EVI2B – Protein EVI2B, Homo sapiens

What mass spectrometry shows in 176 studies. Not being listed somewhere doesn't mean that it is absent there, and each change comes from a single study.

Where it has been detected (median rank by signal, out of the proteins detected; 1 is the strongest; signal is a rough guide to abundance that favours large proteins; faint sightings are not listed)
blood neutrophils	#670 of 4000 (7 studies, 540 to 800)
monocytes	#680 of 3000 (3 studies, 450 to 890)
mature monocyte-derived dendritic cells	#840 of 3800 (1 study)
monocyte-derived mature dendritic cells	#880 of 3900 (1 study)
monocyte-derived mature dendritic cells (Homo sapiens with Human alphaherpesvirus 2)	#890 of 3900 (1 study)
monocyte-derived mature dendritic cells (Homo sapiens with Human alphaherpesvirus 1)	#970 of 3900 (1 study)
mature monocyte-derived dendritic cells (Homo sapiens with human herpesvirus 2)	#980 of 3800 (1 study)
circulating osteoprogenitor cells	#850 of 2900 (1 study)
mature monocyte-derived dendritic cells (Homo sapiens with human herpesvirus 1)	#980 of 3800 (1 study)
neutrophils	#880 of 2900 (5 studies, 300 to 2400)
sputum	#850 of 2600 (1 study)
gingival crevicular fluid (Homo sapiens with microbial community)	#920 of 2500 (1 study)
bone marrow	#1200 of 3800 (2 studies, 800 to 1700)
NCI-H929 cells	#1900 of 8500 (1 study)
bronchoalveolar lavage fluid	#1200 of 3300 (2 studies)
microglia	#1800 of 7200 (1 study)
monocyte-derived macrophages	#1400 of 4300 (9 studies, middle half 1100 to 1500)
intermediate monocytes	#1500 of 4100 (1 study)
THP-1 cells (Homo sapiens with Mycobacterium marinum)	#1300 of 3100 (1 study)
RPMI-8226 cells	#1900 of 6200 (2 studies, 1100 to 2700)
iPSC-derived microglia	#2000 of 6500 (3 studies, 1800 to 2700)
THP-1 macrophages	#1900 of 4800 (7 studies, 1100 to 2500)
macrophages	#1600 of 3600 (2 studies, 1000 to 2200)
monocyte-derived dendritic cells	#1300 of 2100 (1 study)
iPSC-derived macrophages	#1800 of 4500 (4 studies, 990 to 3300)
chronic lymphocytic leukemia cells	#1800 of 4000 (2 studies, 1800 to 1900)
peripheral blood mononuclear cells	#2200 of 5500 (4 studies, 1300 to 2500)
Mono-Mac-6 cells	#2300 of 6000 (1 study)
CD8+ T cell clones	#1700 of 2800 (1 study)
THP-1 cells	#2400 of 5900 (11 studies, middle half 2000 to 3000)
OCI-AML2 cells	#2300 of 5200 (2 studies, 2000 to 2600)
AMO-1 cells	#2300 of 5300 (1 study)
low-density neutrophils	#1800 of 3200 (1 study)
CD4+CCR6+ T cells	#2300 of 5000 (1 study)
bone marrow plasma cells	#2000 of 3900 (1 study)
tonsil	#2300 of 5000 (1 study)
MM.1S cells	#2700 of 6400 (6 studies, 1200 to 3900)
Ewing sarcoma cells	#2900 of 7300 (1 study)
leukemic stem/progenitor cells	#3100 of 7800 (1 study)
T cells	#2300 of 4200 (2 studies, 1800 to 2700)
MOLM-13 cells	#3100 of 7600 (2 studies, 2700 to 3400)
spleen	#2000 of 3200 (1 study)
AML blasts	#2700 of 5800 (2 studies, 1800 to 3700)
SIG-M5 cells	#2800 of 5800 (1 study)
bile duct	#2500 of 4600 (1 study)
NB4 cells	#2600 of 4900 (2 studies, 1400 to 3800)
Kasumi-1 cells	#2300 of 3600 (2 studies, 1700 to 2800)
CD8+ CAR-T cells	#3100 of 6400 (1 study)
pleura	#2900 of 5500 (1 study)
CD34+ hematopoietic stem/progenitor cells	#3300 of 7000 (1 study)
MFM223 and MDA-MB-231 cells	#3300 of 6900 (1 study)
MM6 cells	#3000 of 5900 (1 study)
peripheral blood leukemia cells	#3000 of 5600 (3 studies, 2500 to 3000)
ML-2 cells	#3000 of 5800 (1 study)
mobilized peripheral blood CD34+ cells	#3700 of 8300 (1 study)
JJN-3 cells	#3800 of 8400 (1 study)
CD4+ T cells	#3600 of 7700 (2 studies, 2000 to 5200)
colorectal tumor	#3700 of 8000 (2 studies, 3200 to 4300)
MUTZ-3 cells	#2700 of 4200 (1 study)
memory T cells	#3200 of 5500 (1 study)
U937 cells	#2900 of 4700 (2 studies, 1700 to 4200)
KMS-34 cells	#2900 of 4700 (1 study)
MV4-11 cells	#3500 of 6000 (5 studies, 930 to 3600)
MDA-MB-231 cells	#3900 of 7700 (7 studies, 2700 to 4300)
lung tumor	#3600 of 5900 (2 studies, 3300 to 3900)
CD4+ CAR-T cells	#3400 of 5100 (1 study)
EOL-1 cells	#3700 of 5900 (1 study)
Ramos cells	#3900 of 6600 (1 study)
cultured cancer cells	#4400 of 8300 (1 study)
RS4;11 cells	#3700 of 5800 (1 study)
naive T cells	#3600 of 5400 (1 study)
PLB-985 cells	#3800 of 5900 (1 study)
valve interstitial cells	#4400 of 7600 (1 study)
lung	#4700 of 8300 (2 studies, 3200 to 6100)
PL-21 cells	#3900 of 5700 (1 study)
EA.hy926 cells	#4600 of 7900 (2 studies, 4600 to 4700)
KBM-7 cells	#4700 of 7500 (1 study)
head and neck squamous cell carcinoma tumor	#5300 of 9200 (1 study)
LM2 cells	#4800 of 7400 (1 study)
LP-1 cells	#5200 of 8100 (1 study)
HT-1080 cells	#5600 of 8200 (1 study)
NALM-6 cells	#5700 of 8100 (1 study)
SK-MEL-28 cells	#6900 of 11000 (1 study)

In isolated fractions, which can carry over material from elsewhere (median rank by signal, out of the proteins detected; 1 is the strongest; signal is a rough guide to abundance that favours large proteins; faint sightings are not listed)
plasma cells, cell surface	#19 of 3500 (1 study)
MM.1S cells, cell surface	#45 of 2900 (1 study)
TOM-1 cells, cell surface	#97 of 2300 (1 study)
monocytes, cell surface	#55 of 500 (1 study)
CD138+ myeloma plasma cells, cell surface	#46 of 330 (1 study)
myeloma plasma cells, cell surface	#120 of 2000 (1 study)
THP-1 cells, cell surface	#64 of 540 (1 study)
BJAB cells, cell surface	#87 of 940 (1 study)
SEM cells, cell surface	#140 of 2400 (1 study)
B-ALL cell lines, cell surface	#84 of 750 (1 study)
monocyte-derived macrophages, cell surface	#93 of 890 (1 study)
BEL-1 cells, cell surface	#160 of 2300 (1 study)
RPMI 8226 cells, cell surface	#200 of 2900 (2 studies, 170 to 220)
B cells, cell surface	#74 of 380 (1 study)
myeloma cell lines, cell surface	#120 of 850 (1 study)
REH cells, cell surface	#200 of 2300 (1 study)
EBV B lymphoblastoid cells, cell surface	#230 of 2700 (1 study)
KOPN-8 cells, cell surface	#210 of 2100 (1 study)
B cells, cell surface (Homo sapiens with Human gammaherpesvirus 4)	#110 of 410 (1 study)
ARH-77 cells, cell surface	#290 of 2500 (1 study)
SUP-B15 cells, cell surface	#280 of 2300 (1 study)
BV-173 cells, cell surface	#340 of 2500 (1 study)
AMO-1 cells, cell surface	#400 of 2600 (3 studies, 180 to 580)
HF-TERT fibroblasts, cell surface (Homo sapiens with human cytomegalovirus)	#420 of 1700 (1 study)
RS4;11 cells, cell surface	#560 of 2600 (1 study)
pancreatic stellate cells, cell surface	#480 of 1800 (1 study)
MOLM-14 cells, extracellular vesicles	#800 of 2800 (1 study)

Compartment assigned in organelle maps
plasma membrane	THP-1 cells

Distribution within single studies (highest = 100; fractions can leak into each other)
haematopoietic and lymphoid cancer cell lines 100, pleura cancer cell lines 75, biliary tract cancer cell lines 33, central nervous system cancer cell lines 30, down to endometrium cancer cell lines 6
hCMEC/D3 cells plasma membrane 100, hCMEC/D3 cells crude membranes 57, HBMEC/ciB cells plasma membrane 14, HBMEC/ciB cells crude membranes 6
HCC38 cells 100, MDA-MB-157 cells 52, HCC1419 cells 16, HCC1143 cells 16, down to T47D cells 7
MDA-MB-231 cells 100, HCC1937 cells 45, BT-549 cells 14, SUM185PE cells 8, down to HCC2157 cells 4
Kupffer cells 100
TOM-1 cells cell surface 100, SEM cells cell surface 48, REH cells cell surface 34, BEL-1 cells cell surface 34, down to RS4;11 cells cell surface 6
Mono-Mac-6 cells 100, OCI-AML2 cells 81, SIG-M5 cells 66, MM1 cells 64, down to SD-1 cells 12
KOPN-8 cells 100, COG-LL-402h cells 88, SEM cells 84, MHH-CALL-2 cells 81, down to Jurkat cells 10
NOMO-1 cells 100
fractions of MDA-MB-231 cells: small extracellular vesicles 100, large extracellular vesicles 60, motile vesicles 40, blebbisomes 35

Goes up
6 Gy irradiation (48 h) vs untreated, in PBRM1 knockout cells — human 1BR3-hTERT immortalized fibroblasts — 2.1x (n=2)
TGS1 knockdown vs control shRNA — human acute myeloid leukaemia cells — 1.6x (n=3)
24 h after induction vs uninduced, both DMSO vehicle — chromatin fraction of human BLaER1 cells — 3.7x (n=3)
ML-792 (SUMOi) vs DMSO, 24 h after induction — chromatin fraction of human BLaER1 cells — 2.3x (n=3)
7 days storage vs immediate processing, citrate tube — large extracellular vesicles isolated from blood plasma of healthy adults — quantified only in Citrate 7 d (n=3)
FBL knockdown vs scrambled control, 48 h — cultured human cells — 1.6x (n=3)
FBL knockdown vs scrambled control, 96 h — cultured human cells — 2.2x (n=3)
STM METTL3 inhibitor vs DMSO — cultured human cells — 2x (n=4)
conversion into adipocyte-like cells vs non-converted fibroblasts — normal human dermal fibroblasts cultured in vitro — 8x (n=6)
14 days on 2D polystyrene vs day 0 — CD34-positive hematopoietic stem cells from mobilized peripheral blood of healthy donors, expanded in vitro — 2.1x (n=4)
14 days on 3D PDMS scaffolds vs day 0 — CD34-positive hematopoietic stem cells from mobilized peripheral blood of healthy donors, expanded in vitro — 2.1x (n=4)
CDS2 knockout vs control sgRNA — human K562 leukemia cells — 1.6x (n=4)
M1 polarization (LPS + IFN-gamma) vs M2 polarization (IL-4 + IL-13) — in vitro polarized macrophages derived from blood monocytes of healthy donors — 1.5x (n=3)
CAF-induced MDSC vs immature dendritic cells — monocyte-derived myeloid cells from healthy human blood donors — 3.2x (n=3)
10 µM TBBPA vs DMSO (8 days) — in vitro differentiated human SGBS adipocytes — 4.3x (n=4)
PMA-differentiated M0 macrophages vs undifferentiated THP-1 monocytes — PMA-differentiated human THP-1 macrophages vs human THP-1 cells — 2.3x (n=3)
prostratin vs untreated — human U1 promonocytic cells latently infected with HIV-1 — 1.5x (n=3)
prostratin vs untreated — human U937 promonocytic cells — 1.3x (n=3)

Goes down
influenza A virus infection (18 h) vs mock — human A549 cells — 2.1x (n=3)
osteogenic induction for 14 days vs growth medium (day 0), mock control cells — human ASC/TERT1 adipose-derived mesenchymal stem cells carrying an empty vector — 2.4x (n=3)
ARDS vs healthy control — sorted CD14++CD16- classical blood monocytes of adults — 3.4x (n=4)
STBD1 siRNA knockdown vs control siRNA — human clear cell renal cell carcinoma (ccRCC) cell line cells — 2.6x (n=3)
imatinib-resistant ImR vs parental K562, both drug-free — human K562 chronic myeloid leukemia cells and their imatinib-resistant derivative ImR — 2.8x (n=4)
PUM2 siRNA vs non-targeting siRNA — human KGN granulosa tumor cells — 2.3x (n=3)
hepatocellular carcinoma vs intrahepatic cholangiocarcinoma on normal liver — fresh-frozen tumour tissue from patients with liver or bile duct cancers — 6.4x (n=6)
stimulation (anti-CD3/CD28, IL-12, IL-18, 18 h) vs IL-2 only — IL-2 expanded human MAIT cells isolated from blood and cultured — 1.6x (n=4)
palbociclib (7 days) vs DMSO, in serum-containing medium — human MDA-MB-231 breast cancer cells — 1.8x (n=2)
palbociclib (7 days) vs DMSO, serum-free medium for the last 24 h — human MDA-MB-231 breast cancer cells — 1.7x (n=3)
100 nM crenolanib vs DMSO control — human MOLM-14 acute myeloid leukemia cells — 1.6x (n=3)
100 nM crenolanib vs DMSO control — extracellular vesicles secreted by human MOLM-14 acute myeloid leukemia cells — 2.8x (n=3)
10 nM crenolanib plus 50 nM HPI-1 vs DMSO control — extracellular vesicles secreted by human MOLM-14 acute myeloid leukemia cells — 2.4x (n=3)
M2c (M-CSF, then IL-10) vs M1 (GM-CSF, then LPS and IFN-γ) — primary human monocyte-derived macrophages differentiated in vitro from blood CD14+ monocytes — 2.7x (n=4)
EZH2 inhibitor vs DMSO — human OCI-Ly18 diffuse large B cell lymphoma cells — 1.8x (n=4)
DOT1L inhibitor plus EZH2 inhibitor vs DMSO — human OCI-Ly18 diffuse large B cell lymphoma cells — 1.6x (n=4)
EZH2 inhibitor vs DMSO — human OCI-Ly7 diffuse large B cell lymphoma cells — 1.5x (n=4)
primary ciliary dyskinesia vs cystic fibrosis before therapy — sputum of adults and adolescents — 2.4x (n=29)
primary ciliary dyskinesia vs cystic fibrosis on elexacaftor/tezacaftor/ivacaftor therapy — sputum of adults and adolescents — 2x (n=29)
chronic vs acute stimulation at day 6 — in vitro stimulated primary human T cells — 2.8x (n=3)
chronic vs acute stimulation at day 8 — in vitro stimulated primary human T cells — 4.3x (n=3)
TNF plus cycloheximide (24 h) vs before treatment — culture supernatant of human THP-1 cells — 1.7x (n=4)
U266 EVs vs MM.1s EVs — extracellular vesicles from human U266 multiple myeloma cells vs extracellular vesicles from human MM.1s multiple myeloma cells — quantified only in MM.1s EVs (n=3)

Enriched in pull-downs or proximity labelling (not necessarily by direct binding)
anti-PD-L1 proximity biotinylation pull-down vs IgG1 isotype control — streptavidin pull-downs of surface proximity-biotinylated proteins from human BLM melanoma cells — 4.4x (n=3)
surface biotinylation pull-down vs non-biotinylated control — KMT2A-rearranged B-cell precursor acute lymphoblastic leukemia patient-derived xenograft cells isolated from spleens of NSG mice — quantified only in Biotinylated (n=11)
3D spheres enriched for cancer stem cells vs adherent 2D culture — primary high-grade serous ovarian cancer cells derived from patient ascites and cultured ex vivo — 5.3x (n=10)

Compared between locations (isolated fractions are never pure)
immune-enriched vs tumor-enriched cellular neighborhood — archival FFPE triple-negative breast cancer tissue, laser-microdissected cellular neighborhoods — quantified only in immune-enriched (n=4)
membrane/organelle fraction vs cytosol, resting cells — Homo sapiens CD4+ T cells — 3.8x higher (n=3)
HBMEC/ciB vs hCMEC/D3 plasma membrane — Homo sapiens plasma membrane — 7.3x lower (n=3)
plasma membrane vs crude membrane in hCMEC/D3 cells — Homo sapiens hCMEC/D3 cells — 1.6x higher (n=3)
MoVes vs small EVs — extracellular vesicles from human MDA-MB-231 breast cancer cells — 2.4x lower (n=3)
monocytes vs CD8+ T cells — Homo sapiens — 8.9x higher (n=4)
RS4;11 B-ALL cells vs EBV B lymphoblastoid cells — Homo sapiens cell surface — 3.3x lower (n=3)

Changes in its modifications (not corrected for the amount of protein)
S263 phosphorylation (P34910): SCF (30 min) vs untreated — human skin-derived mast cells cultured from skin — 2.4x higher (n=3)
S263 phosphorylation (P34910): SCF (30 min) vs untreated — human skin-derived mast cells cultured from foreskin tissue — 2.4x higher (n=3)
S268 phosphorylation (P34910): SCF (8 min) vs untreated — human skin-derived mast cells cultured from skin — 2.1x higher (n=3)
S268 phosphorylation (P34910): SCF (30 min) vs untreated — human skin-derived mast cells cultured from skin — 1.9x higher (n=3)
S268 phosphorylation (P34910): SCF (8 min) vs untreated — human skin-derived mast cells cultured from foreskin tissue — 2.1x higher (n=3)
S268 phosphorylation (P34910): SCF (30 min) vs untreated — human skin-derived mast cells cultured from foreskin tissue — 1.9x higher (n=3)
S271 phosphorylation (P34910): 30 min anti-IgM stimulation vs unstimulated, both with DMSO solvent — human BL-2 Burkitt lymphoma cells — 1.4x higher (n=2)
S271 phosphorylation (P34910): 10 µM L41 (72 h) vs untreated — human U251 glioblastoma cells — 2x lower (n=4)
S271 phosphorylation (P34910): 10 µM ALGERNON (72 h) vs untreated — human U251 glioblastoma cells — 2.5x lower (n=4)
S294 phosphorylation (P34910): 30 min anti-IgM stimulation vs unstimulated, both with DMSO solvent — human BL-2 Burkitt lymphoma cells — 1.9x lower (n=2)
S294 phosphorylation (P34910): SCF (8 min) vs untreated — human skin-derived mast cells cultured from skin — 4.1x lower (n=3)
S294 phosphorylation (P34910): SCF (30 min) vs untreated — human skin-derived mast cells cultured from skin — 4.8x lower (n=3)
S294 phosphorylation (P34910): SCF (8 min) vs untreated — human skin-derived mast cells cultured from foreskin tissue — 4.1x lower (n=3)
S294 phosphorylation (P34910): SCF (30 min) vs untreated — human skin-derived mast cells cultured from foreskin tissue — 4.8x lower (n=3)
S294 phosphorylation (P34910): 10 µM L41 (72 h) vs untreated — human U251 glioblastoma cells — 2.1x lower (n=4)
S294 phosphorylation (P34910): 10 µM ALGERNON (72 h) vs untreated — human U251 glioblastoma cells — 2.4x lower (n=4)